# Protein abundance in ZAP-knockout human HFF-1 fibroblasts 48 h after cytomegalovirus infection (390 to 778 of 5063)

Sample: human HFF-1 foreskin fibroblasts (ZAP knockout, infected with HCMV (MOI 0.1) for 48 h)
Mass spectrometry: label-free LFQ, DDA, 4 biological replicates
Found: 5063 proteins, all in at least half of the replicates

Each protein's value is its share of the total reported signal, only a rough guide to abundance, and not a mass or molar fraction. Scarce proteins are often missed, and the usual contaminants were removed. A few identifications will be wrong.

HSPH1 (Heat shock protein 105 kDa): 0.049%; DDX21 (Nucleolar RNA helicase 2): 0.049%; PARP1 (Poly [ADP-ribose] polymerase 1): 0.049%; RARS1 (Arginine--tRNA ligase, cytoplasmic): 0.049%; TPT1 (Translationally-controlled tumor protein): 0.049%; S100A13 (Protein S100-A13): 0.049%; EIF3L (Eukaryotic translation initiation factor 3 subunit L): 0.049%; NSF (Vesicle-fusing ATPase): 0.048%; APMAP (Adipocyte plasma membrane-associated protein): 0.048%; RBMX (RNA-binding motif protein, X chromosome): 0.048%; GFPT1 (Glutamine--fructose-6-phosphate aminotransferase [isomerizing] 1): 0.048%; YWHAB (14-3-3 protein beta/alpha): 0.048%.
RPL32 (Large ribosomal subunit protein eL32): 0.048%; RPL14 (Large ribosomal subunit protein eL14): 0.048%; CRTAP (Cartilage-associated protein): 0.048%; PCBP2 (Poly(rC)-binding protein 2): 0.048%; MYLK (Myosin light chain kinase, smooth muscle): 0.047%; SF3B1 (Splicing factor 3B subunit 1): 0.047%; NNT (NAD(P) transhydrogenase, mitochondrial): 0.047%; SEPTIN7 (Septin-7): 0.047%; RPL23 (Large ribosomal subunit protein uL14): 0.047%; TNC (Tenascin): 0.047%; DBN1 (Drebrin): 0.047%; SLC25A5 (ADP/ATP translocase 2): 0.047%.
ARPC4 (Actin-related protein 2/3 complex subunit 4): 0.047%; PSMC3 (26S proteasome regulatory subunit 6A): 0.047%; HSD17B12 (Very-long-chain 3-oxoacyl-CoA reductase): 0.046%; PSMB1 (Proteasome subunit beta type-1): 0.046%; RPL31 (Large ribosomal subunit protein eL31): 0.046%; RPL18A (Large ribosomal subunit protein eL20): 0.046%; SF3B3 (Splicing factor 3B subunit 3): 0.046%; PSMD1 (26S proteasome non-ATPase regulatory subunit 1): 0.046%; OGDH (2-oxoglutarate dehydrogenase complex component E1): 0.046%; RPL21 (Large ribosomal subunit protein eL21): 0.046%; COX4I1 (Cytochrome c oxidase subunit 4 isoform 1, mitochondrial): 0.046%; VARS1 (Valine--tRNA ligase): 0.046%.
VAPA (Vesicle-associated membrane protein-associated protein A): 0.046%; LASP1 (LIM and SH3 domain protein 1): 0.046%; NIBAN2 (Protein Niban 2): 0.046%; PSMD3 (26S proteasome non-ATPase regulatory subunit 3): 0.046%; ARHGDIA (Rho GDP-dissociation inhibitor 1): 0.046%; ATP1B3 (Sodium/potassium-transporting ATPase subunit beta-3): 0.045%; RPL15 (Large ribosomal subunit protein eL15): 0.045%; RPS10 (Small ribosomal subunit protein eS10): 0.045%; PDLIM7 (PDZ and LIM domain protein 7): 0.045%; SURF4 (Surfeit locus protein 4): 0.044%; CAPNS1 (Calpain small subunit 1): 0.044%; IDH2 (Isocitrate dehydrogenase [NADP], mitochondrial): 0.044%.
HNRNPA0 (Heterogeneous nuclear ribonucleoprotein A0): 0.044%; ARF4 (ADP-ribosylation factor 4): 0.044%; ATP6V1A (V-type proton ATPase catalytic subunit A): 0.044%; RPL35 (Large ribosomal subunit protein uL29): 0.044%; PSMA5 (Proteasome subunit alpha type-5): 0.044%; TMX3 (Protein disulfide-isomerase TMX3): 0.044%; PSMC1 (26S proteasome regulatory subunit 4): 0.044%; PCBP1 (Poly(rC)-binding protein 1): 0.044%; HNRNPH3 (Heterogeneous nuclear ribonucleoprotein H3): 0.044%; CNN3 (Calponin-3): 0.044%; PSMA1 (Proteasome subunit alpha type-1): 0.044%; CKAP5 (Cytoskeleton-associated protein 5): 0.043%.
SNRPD1 (Small nuclear ribonucleoprotein Sm D1): 0.043%; HSD17B10 (3-hydroxyacyl-CoA dehydrogenase type-2): 0.043%; OAS3 (2'-5'-oligoadenylate synthase 3): 0.043%; XPO1 (Exportin-1): 0.043%; SRSF3 (Serine/arginine-rich splicing factor 3): 0.043%; CAPZA1 (F-actin-capping protein subunit alpha-1): 0.043%; CD63 (CD63 antigen): 0.043%; RCN3 (Reticulocalbin-3): 0.043%; EIF2S3/EIF2S3B (Eukaryotic translation initiation factor 2 subunit 3): 0.043%; P4HA2 (Prolyl 4-hydroxylase subunit alpha-2): 0.043%; PSMA7 (Proteasome subunit alpha type-7): 0.043%; PRMT1 (Protein arginine N-methyltransferase 1): 0.043%.
CAPN1 (Calpain-1 catalytic subunit): 0.042%; ELAVL1 (ELAV-like protein 1): 0.042%; NUMA1 (Nuclear mitotic apparatus protein 1): 0.042%; RPS6 (Small ribosomal subunit protein eS6): 0.042%; PDLIM5 (PDZ and LIM domain protein 5): 0.042%; PGRMC1 (Membrane-associated progesterone receptor component 1): 0.042%; RECQL (ATP-dependent DNA helicase Q1): 0.042%; HNRNPD (Heterogeneous nuclear ribonucleoprotein D0): 0.042%; UQCRC2 (Cytochrome b-c1 complex subunit 2, mitochondrial): 0.042%; ERP44 (Endoplasmic reticulum resident protein 44): 0.042%; EIF3C/EIF3CL (Eukaryotic translation initiation factor 3 subunit C): 0.041%; VPS35 (Vacuolar protein sorting-associated protein 35): 0.041%.
QARS1 (Glutamine--tRNA ligase): 0.041%; ATIC (Bifunctional purine biosynthesis protein ATIC): 0.041%; CAPZA2 (F-actin-capping protein subunit alpha-2): 0.041%; YWHAQ (14-3-3 protein theta): 0.041%; RAP1B/RAP1BL (Ras-related protein Rap-1b): 0.041%; H2AX/H2AC1/H2AJ (Histone H2AX): 0.041%; ERLIN2 (Erlin-2): 0.041%; RPL27A (Large ribosomal subunit protein uL15): 0.041%; NCEH1 (Neutral cholesterol ester hydrolase 1): 0.041%; EIF3E (Eukaryotic translation initiation factor 3 subunit E): 0.041%; THY1 (Thy-1 membrane glycoprotein): 0.041%; RPS23 (Small ribosomal subunit protein uS12): 0.04%.
EFTUD2 (116 kDa U5 small nuclear ribonucleoprotein component): 0.04%; RPS15 (Small ribosomal subunit protein uS19): 0.04%; KHDRBS1 (KH domain-containing, RNA-binding, signal transduction-associated protein 1): 0.04%; FERMT2 (Fermitin family homolog 2): 0.04%; SSR4 (Translocon-associated protein subunit delta): 0.04%; CORO1C (Coronin-1C): 0.04%; COX5A (Cytochrome c oxidase subunit 5A, mitochondrial): 0.04%; TOP2A (DNA topoisomerase 2-alpha): 0.039%; ATP5PB (ATP synthase peripheral stalk subunit b, mitochondrial): 0.039%; USO1 (General vesicular transport factor p115): 0.039%; PSMA3 (Proteasome subunit alpha type-3): 0.039%; ARCN1 (Coatomer subunit delta): 0.039%.
GLS (Glutaminase kidney isoform, mitochondrial): 0.039%; PTGS1 (Prostaglandin G/H synthase 1): 0.039%; IFI16 (Gamma-interferon-inducible protein 16): 0.039%; NDUFS1 (NADH-ubiquinone oxidoreductase 75 kDa subunit, mitochondrial): 0.039%; PSMD6 (26S proteasome non-ATPase regulatory subunit 6): 0.039%; LMAN1 (Protein ERGIC-53): 0.039%; PHGDH (D-3-phosphoglycerate dehydrogenase): 0.038%; DCTN1 (Dynactin subunit 1): 0.038%; MT-CO2 (Cytochrome c oxidase subunit 2): 0.038%; AP1B1 (AP-1 complex subunit beta-1): 0.038%; PPP1CA (Serine/threonine-protein phosphatase PP1-alpha catalytic subunit): 0.038%; FKBP9 (Peptidyl-prolyl cis-trans isomerase FKBP9): 0.038%.
UGP2 (UTP--glucose-1-phosphate uridylyltransferase): 0.038%; FHOD1 (FH1/FH2 domain-containing protein 1): 0.038%; YARS1 (Tyrosine--tRNA ligase, cytoplasmic): 0.038%; PITRM1 (Presequence protease, mitochondrial): 0.038%; DPYSL3 (Dihydropyrimidinase-related protein 3): 0.038%; PLOD3 (Multifunctional procollagen lysine hydroxylase and glycosyltransferase LH3): 0.038%; MARS1 (Methionine--tRNA ligase, cytoplasmic): 0.037%; RPS17 (Small ribosomal subunit protein eS17): 0.037%; PSMA6 (Proteasome subunit alpha type-6): 0.037%; RANGAP1 (Ran GTPase-activating protein 1): 0.037%; VDAC3 (Non-selective voltage-gated ion channel VDAC3): 0.037%; PARK7 (Parkinson disease protein 7): 0.037%.
H2AZ2/H2AZ1 (Histone H2A.V): 0.037%; RPS5 (Small ribosomal subunit protein uS7): 0.037%; TECR (Very-long-chain enoyl-CoA reductase): 0.037%; KARS1 (Lysine--tRNA ligase): 0.037%; ECHS1 (Enoyl-CoA hydratase, mitochondrial): 0.036%; OAT (Ornithine aminotransferase, mitochondrial): 0.036%; FUS (RNA-binding protein FUS): 0.036%; ACSL3 (Fatty acid CoA ligase Acsl3): 0.036%; MKI67 (Proliferation marker protein Ki-67): 0.036%; CTNNA1 (Catenin alpha-1): 0.036%; EIF2AK2 (Interferon-induced, double-stranded RNA-activated protein kinase): 0.036%; KPNA2 (Importin subunit alpha-1): 0.036%.
TRIM25 (E3 ubiquitin/ISG15 ligase TRIM25): 0.036%; SERBP1 (SERPINE1 mRNA-binding protein 1): 0.036%; SSB (Lupus La protein): 0.036%; TMPO (Lamina-associated polypeptide 2, isoform alpha): 0.036%; GBA1 (Lysosomal acid glucosylceramidase): 0.036%; PNPT1 (Polyribonucleotide nucleotidyltransferase 1, mitochondrial): 0.036%; PCYOX1 (Prenylcysteine oxidase 1): 0.036%; UBR4 (E3 ubiquitin-protein ligase UBR4): 0.036%; SF3A1 (Splicing factor 3A subunit 1): 0.036%; RPS24 (Small ribosomal subunit protein eS24): 0.036%; HM13 (Signal peptide peptidase): 0.036%; ACTR1A (Alpha-centractin): 0.036%.
GPD2 (Glycerol-3-phosphate dehydrogenase, mitochondrial): 0.036%; PFKP (ATP-dependent 6-phosphofructokinase, platelet type): 0.036%; FUBP1 (Far upstream element-binding protein 1): 0.036%; LMAN2 (Vesicular integral-membrane protein VIP36): 0.035%; SEC61A1 (Protein transport protein Sec61 subunit alpha isoform 1): 0.035%; MTCH2 (Mitochondrial carrier homolog 2): 0.035%; TPD52L2 (Tumor protein D54): 0.035%; UTRN (Utrophin): 0.035%; NAMPT (Nicotinamide phosphoribosyltransferase): 0.035%; MDH1 (Malate dehydrogenase, cytoplasmic): 0.035%; NACA (Nascent polypeptide-associated complex subunit alpha): 0.035%; DCTN2 (Dynactin subunit 2): 0.035%.
SLC25A24 (Mitochondrial adenyl nucleotide antiporter SLC25A24): 0.035%; SEC23A (Protein transport protein Sec23A): 0.035%; SDHA (Succinate dehydrogenase [ubiquinone] flavoprotein subunit, mitochondrial): 0.035%; ATP5F1C (ATP synthase F(1) complex subunit gamma, mitochondrial): 0.035%; FH (Fumarate hydratase, mitochondrial): 0.034%; CSTB (Cystatin-B): 0.034%; STT3A (Dolichyl-diphosphooligosaccharide--protein glycosyltransferase subunit STT3A): 0.034%; DLD (Dihydrolipoyl dehydrogenase, mitochondrial): 0.034%; EIF3B (Eukaryotic translation initiation factor 3 subunit B): 0.034%; RPL24 (Large ribosomal subunit protein eL24): 0.034%; PYGB (Glycogen phosphorylase, brain form): 0.034%; FTH1 (Ferritin heavy chain): 0.034%.
S100A10 (Protein S100-A10): 0.034%; PGD (6-phosphogluconate dehydrogenase, decarboxylating): 0.034%; RPL36 (Large ribosomal subunit protein eL36): 0.034%; CBR1 (Carbonyl reductase [NADPH] 1): 0.034%; MAP1A (Microtubule-associated protein 1A): 0.034%; SUPT16H (FACT complex subunit SPT16): 0.034%; LARS1 (Leucine--tRNA ligase, cytoplasmic): 0.034%; EIF4H (Eukaryotic translation initiation factor 4H): 0.034%; H2BC4/H2BC12/H2BC12L (Histone H2B type 1-C/E/F/G/I): 0.033%; EIF3F (Eukaryotic translation initiation factor 3 subunit F): 0.033%; UPF1 (Regulator of nonsense transcripts 1): 0.033%; RPL35A (Large ribosomal subunit protein eL33): 0.033%.
COPE (Coatomer subunit epsilon): 0.033%; PSMC6 (26S proteasome regulatory subunit 10B): 0.033%; PDLIM1 (PDZ and LIM domain protein 1): 0.033%; SRRM2 (Serine/arginine repetitive matrix protein 2): 0.033%; COX5B (Cytochrome c oxidase subunit 5B, mitochondrial): 0.033%; EPHX1 (Epoxide hydrolase 1): 0.033%; SFXN1 (Sideroflexin-1): 0.033%; ECE1 (Endothelin-converting enzyme 1): 0.033%; DST (Dystonin): 0.033%; HP1BP3 (Heterochromatin protein 1-binding protein 3): 0.032%; BASP1 (Brain acid soluble protein 1): 0.032%; ETFB (Electron transfer flavoprotein subunit beta): 0.032%.
PRPF19 (Pre-mRNA-processing factor 19): 0.032%; FBL (rRNA 2'-O-methyltransferase fibrillarin): 0.032%; GNAI2 (Guanine nucleotide-binding protein G(i) subunit alpha-2): 0.032%; ERO1A (ERO1-like protein alpha): 0.032%; RAB2A (Ras-related protein Rab-2A): 0.032%; IPO7 (Importin-7): 0.032%; YWHAH (14-3-3 protein eta): 0.032%; SRSF1 (Serine/arginine-rich splicing factor 1): 0.032%; PDHB (Pyruvate dehydrogenase E1 component subunit beta, mitochondrial): 0.032%; AP3D1 (AP-3 complex subunit delta-1): 0.032%; EMILIN1 (EMILIN-1): 0.032%; RPL22 (Large ribosomal subunit protein eL22): 0.032%.
HNRNPDL (Heterogeneous nuclear ribonucleoprotein D-like): 0.032%; LETM1 (Mitochondrial proton/calcium exchanger protein): 0.032%; NOP56 (Nucleolar protein 56): 0.032%; CYCS (Cytochrome c): 0.032%; ARPC3 (Actin-related protein 2/3 complex subunit 3): 0.032%; USP5 (Ubiquitin carboxyl-terminal hydrolase 5): 0.031%; EIF3I (Eukaryotic translation initiation factor 3 subunit I): 0.031%; ATAD3A (ATPase family AAA domain-containing protein 3A): 0.031%; NUDC (Nuclear migration protein nudC): 0.031%; H1-0 (Histone H1.0): 0.031%; RBM14 (RNA-binding protein 14): 0.031%; GSTK1 (Glutathione S-transferase kappa 1): 0.031%.
NQO1 (NAD(P)H dehydrogenase [quinone] 1): 0.031%; SERPINB6 (Serpin B6): 0.031%; EIF4G2 (Eukaryotic translation initiation factor 4 gamma 2): 0.031%; MIF (Macrophage migration inhibitory factor): 0.031%; ANXA11 (Annexin A11): 0.03%; TARS1 (Threonine--tRNA ligase 1, cytoplasmic): 0.03%; RNF213 (E3 ubiquitin-protein ligase RNF213): 0.03%; RPS27L (Ribosomal protein eS27-like): 0.03%; RPS26/RPS26P11 (Small ribosomal subunit protein eS26): 0.03%; ARHGAP1 (Rho GTPase-activating protein 1): 0.03%; NUCB2 (Nucleobindin-2): 0.03%; RPL28 (Large ribosomal subunit protein eL28): 0.03%.
SSR1 (Translocon-associated protein subunit alpha): 0.03%; AP3B1 (AP-3 complex subunit beta-1): 0.03%; RUVBL2 (RuvB-like 2): 0.03%; GSPT1 (Eukaryotic peptide chain release factor GTP-binding subunit ERF3A): 0.03%; HUWE1 (E3 ubiquitin-protein ligase HUWE1): 0.03%; POR (NADPH--cytochrome P450 reductase): 0.03%; PSMD14 (26S proteasome non-ATPase regulatory subunit 14): 0.03%; COLGALT1 (Procollagen galactosyltransferase 1): 0.029%; RSL1D1 (Ribosomal L1 domain-containing protein 1): 0.029%; CSDE1 (Cold shock domain-containing protein E1): 0.029%; SRPRA (Signal recognition particle receptor subunit alpha): 0.029%; STMN1 (Stathmin): 0.029%.
FARSB (Phenylalanine--tRNA ligase beta subunit): 0.029%; PPA1 (Inorganic pyrophosphatase): 0.029%; NCLN (BOS complex subunit NCLN): 0.029%; SOD1 (Superoxide dismutase [Cu-Zn]): 0.029%; ATP5PD (ATP synthase peripheral stalk subunit d, mitochondrial): 0.029%; ARPC1B (Actin-related protein 2/3 complex subunit 1B): 0.029%; CHD4 (Chromodomain-helicase-DNA-binding protein 4): 0.029%; PSMD13 (26S proteasome non-ATPase regulatory subunit 13): 0.029%; TOP1 (DNA topoisomerase 1): 0.029%; HADH (Hydroxyacyl-coenzyme A dehydrogenase, mitochondrial): 0.029%; CAPRIN1 (Caprin-1): 0.029%; DPP4 (Dipeptidyl peptidase 4): 0.029%.
SNRNP70 (U1 small nuclear ribonucleoprotein 70 kDa): 0.029%; APOL2 (Apolipoprotein L2): 0.029%; PAPSS2 (Bifunctional 3'-phosphoadenosine 5'-phosphosulfate synthase 2): 0.029%; AKAP12 (A-kinase anchor protein 12): 0.028%; LONP1 (Lon protease homolog, mitochondrial): 0.028%; AARS1 (Alanine--tRNA ligase, cytoplasmic): 0.028%; RPLP1 (Large ribosomal subunit protein P1): 0.028%; ATP6V1B2 (V-type proton ATPase subunit B, brain isoform): 0.028%; STRAP (Serine-threonine kinase receptor-associated protein): 0.028%; RAB14 (Ras-related protein Rab-14): 0.028%; MARCKS (Myristoylated alanine-rich C-kinase substrate): 0.028%; HLA-B (HLA class I histocompatibility antigen, B alpha chain): 0.028%.
STOML2 (Stomatin-like protein 2, mitochondrial): 0.028%; LGALS3 (Galectin-3): 0.028%; HNRNPF (Heterogeneous nuclear ribonucleoprotein F): 0.028%; RANBP2 (E3 SUMO-protein ligase RanBP2): 0.028%; SLC25A11 (Mitochondrial 2-oxoglutarate/malate carrier protein): 0.028%; TMED9 (Transmembrane emp24 domain-containing protein 9): 0.028%; CNP (2',3'-cyclic-nucleotide 3'-phosphodiesterase): 0.028%; ADAR (Double-stranded RNA-specific adenosine deaminase): 0.028%; RUVBL1 (RuvB-like 1): 0.028%; RAC1/RAC3 (Ras-related C3 botulinum toxin substrate 1): 0.028%; CUL4B (Cullin-4B): 0.028%; PSMD12 (26S proteasome non-ATPase regulatory subunit 12): 0.027%.
ERGIC1 (Endoplasmic reticulum-Golgi intermediate compartment protein 1): 0.027%; LRPAP1 (Alpha-2-macroglobulin receptor-associated protein): 0.027%; LAMC1 (Laminin subunit gamma-1): 0.027%; SRSF7 (Serine/arginine-rich splicing factor 7): 0.027%; SNRPD3 (Small nuclear ribonucleoprotein Sm D3): 0.027%; TPP2 (Tripeptidyl-peptidase 2): 0.027%; SEC63 (Translocation protein SEC63 homolog): 0.027%; RAI14 (Ankycorbin): 0.027%; PEBP1 (Phosphatidylethanolamine-binding protein 1): 0.027%; DNM2 (Dynamin-2): 0.027%; CAPN2 (Calpain-2 catalytic subunit): 0.027%; DNM1L (Dynamin-1-like protein): 0.027%.
UBE2N/UBE2NL (Ubiquitin-conjugating enzyme E2 N): 0.027%; NAP1L4 (Nucleosome assembly protein 1-like 4): 0.026%; UQCRC1 (Cytochrome b-c1 complex subunit 1, mitochondrial): 0.026%; NAP1L1 (Nucleosome assembly protein 1-like 1): 0.026%; LAMB1 (Laminin subunit beta-1): 0.026%; MYO1B (Unconventional myosin-Ib): 0.026%; PSMB7 (Proteasome subunit beta type-7): 0.026%; CYFIP1 (Cytoplasmic FMR1-interacting protein 1): 0.026%; NOP58 (Nucleolar protein 58): 0.026%; PSMB4 (Proteasome subunit beta type-4): 0.026%; PALM2AKAP2 (PALM2-AKAP2 fusion protein): 0.026%; PUF60 (Poly(U)-binding-splicing factor PUF60): 0.026%.
SACM1L (Phosphatidylinositol-3-phosphatase SAC1): 0.026%; SNRPB/SNRPN (Small nuclear ribonucleoprotein-associated proteins B and B'): 0.026%; MANF (Mesencephalic astrocyte-derived neurotrophic factor): 0.026%; GMPS (GMP synthase [glutamine-hydrolyzing]): 0.026%; TMEM33 (Transmembrane protein 33): 0.026%; HNRNPUL1 (Heterogeneous nuclear ribonucleoprotein U-like protein 1): 0.026%; PABPC4 (Polyadenylate-binding protein 4): 0.026%; AP2M1 (AP-2 complex subunit mu): 0.026%; RALY (RNA-binding protein Raly): 0.026%; EMC1 (ER membrane protein complex subunit 1): 0.026%; ERH (Enhancer of rudimentary homolog): 0.026%; ANXA4 (Annexin A4): 0.026%.
TPM1 (Tropomyosin alpha-1 chain): 0.026%; MAPRE1 (Microtubule-associated protein RP/EB family member 1): 0.026%; PNP (Purine nucleoside phosphorylase): 0.026%; GPX8 (Probable glutathione peroxidase 8): 0.026%; BANF1 (Barrier-to-autointegration factor): 0.026%; GNB2 (Guanine nucleotide-binding protein G(I)/G(S)/G(T) subunit beta-2): 0.025%; TNPO1 (Transportin-1): 0.025%; TWF1 (Twinfilin-1): 0.025%; OLA1 (Obg-like ATPase 1): 0.025%; MYDGF (Myeloid-derived growth factor): 0.025%; SMC1A (Structural maintenance of chromosomes protein 1A): 0.025%; HNRNPAB (Heterogeneous nuclear ribonucleoprotein A/B): 0.025%.
PSMB5 (Proteasome subunit beta type-5): 0.025%; PPP1R12A (Protein phosphatase 1 regulatory subunit 12A): 0.025%; PEA15 (Astrocytic phosphoprotein PEA-15): 0.025%; ACOT9 (Acyl-coenzyme A thioesterase 9, mitochondrial): 0.025%; COL12A1 (Collagen alpha-1(XII) chain): 0.025%; DECR1 (2,4-dienoyl-CoA reductase [(3E)-enoyl-CoA-producing], mitochondrial): 0.025%; PSMA4 (Proteasome subunit alpha type-4): 0.025%; ACAA2 (3-ketoacyl-CoA thiolase, mitochondrial): 0.025%; API5 (Apoptosis inhibitor 5): 0.025%; HNRNPUL2 (Heterogeneous nuclear ribonucleoprotein U-like protein 2): 0.024%; LAMP2 (Lysosome-associated membrane glycoprotein 2): 0.024%; MCM5 (DNA replication licensing factor MCM5): 0.024%.
HARS1 (Histidine--tRNA ligase, cytoplasmic): 0.024%; MYBBP1A (Myb-binding protein 1A): 0.024%; RPS21 (Small ribosomal subunit protein eS21): 0.024%; ITGA5 (Integrin alpha-5): 0.024%; NUP93 (Nuclear pore complex protein Nup93): 0.024%; ECH1 (Delta(3,5)-Delta(2,4)-dienoyl-CoA isomerase, mitochondrial): 0.024%; PDHA1 (Pyruvate dehydrogenase E1 component subunit alpha, somatic form, mitochondrial): 0.024%; RAD23B (UV excision repair protein RAD23 homolog B): 0.024%; ALYREF (THO complex subunit 4): 0.024%; ETF1 (Eukaryotic peptide chain release factor subunit 1): 0.024%; DDX6 (Probable ATP-dependent RNA helicase DDX6): 0.024%; GNS (N-acetylglucosamine-6-sulfatase): 0.024%.
CYB5R1 (NADH-cytochrome b5 reductase 1): 0.024%; KRT7 (Keratin, type II cytoskeletal 7): 0.024%; HACD3 (Very-long-chain (3R)-3-hydroxyacyl-CoA dehydratase 3): 0.024%; NARS1 (Asparagine--tRNA ligase, cytoplasmic): 0.024%; NASP (Nuclear autoantigenic sperm protein): 0.024%; GBE1 (1,4-alpha-glucan-branching enzyme): 0.024%; DNAJB11 (DnaJ homolog subfamily B member 11): 0.024%; NOP2 (28S rRNA (cytosine(4447)-C(5))-methyltransferase): 0.024%; SLC16A3 (Monocarboxylate transporter 4): 0.023%; CAD (Multifunctional protein CAD): 0.023%; SPCS2 (Signal peptidase complex subunit 2): 0.023%; CCDC47 (PAT complex subunit CCDC47): 0.023%.
PGLS (6-phosphogluconolactonase): 0.023%; FGF2 (Fibroblast growth factor 2): 0.023%; TMX1 (Thioredoxin-related transmembrane protein 1): 0.023%; PCNA (Proliferating cell nuclear antigen): 0.023%; ICAM1 (Intercellular adhesion molecule 1): 0.023%; MESD (LRP chaperone MESD): 0.023%; ARL8B (ADP-ribosylation factor-like protein 8B): 0.023%; MCM3 (DNA replication licensing factor MCM3): 0.023%; PSMB2 (Proteasome subunit beta type-2): 0.023%; CAST (Calpastatin): 0.023%; PSMD8 (26S proteasome non-ATPase regulatory subunit 8): 0.023%; RAB10 (Ras-related protein Rab-10): 0.023%.
HDGF (Hepatoma-derived growth factor): 0.023%; ALDH9A1 (4-trimethylaminobutyraldehyde dehydrogenase): 0.023%; MAPK1 (Mitogen-activated protein kinase 1): 0.023%; CAT (Catalase): 0.023%; TPP1 (Tripeptidyl-peptidase 1): 0.023%.